**ARRB2, Arrestin beta 2, Sus scrofa**

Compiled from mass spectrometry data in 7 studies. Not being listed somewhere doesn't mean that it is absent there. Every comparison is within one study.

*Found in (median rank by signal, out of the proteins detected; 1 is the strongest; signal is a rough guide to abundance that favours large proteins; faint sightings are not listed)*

- cecum | #1200 of 3500 (1 study)
- airway leukocytes | #1100 of 2400 (1 study)
- lung | #1900 of 6100 (1 study)
- peripheral blood mononuclear cells | #1500 of 2800 (1 study)
- proximal colon | #1700 of 3500 (1 study)
- lung | #2800 of 4600 (1 study)
- liver | #3200 of 5600 (1 study)
- right atrium | #3600 of 5200 (1 study)